== ALDH1L1 Aldehyde dehydrogenase 1 family member L1 in Canis lupus [A0A5F4CER6] ==

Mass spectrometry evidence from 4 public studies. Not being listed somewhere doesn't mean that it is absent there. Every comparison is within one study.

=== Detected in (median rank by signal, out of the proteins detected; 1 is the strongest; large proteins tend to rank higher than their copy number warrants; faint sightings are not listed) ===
SI-6 cells (Canis lupus familiaris with Influenza A virus); no. 780 of 1300 (1 study)
cerebrospinal fluid; no. 690 of 1000 (1 study)
MDCK cells (Canis lupus familiaris with Influenza A virus); no. 850 of 1300 (1 study)

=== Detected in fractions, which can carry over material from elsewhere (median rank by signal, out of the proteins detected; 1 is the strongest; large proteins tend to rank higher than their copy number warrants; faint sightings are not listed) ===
MDCK cells, extracellular vesicles; no. 120 of 570 (1 study)
cecum, mucus; no. 730 of 2700 (1 study)
ileum, mucus; no. 830 of 3100 (1 study)
duodenum, mucus; no. 860 of 3300 (1 study)
jejunum, mucus; no. 930 of 3500 (1 study)
distal colon, mucus; no. 960 of 3600 (1 study)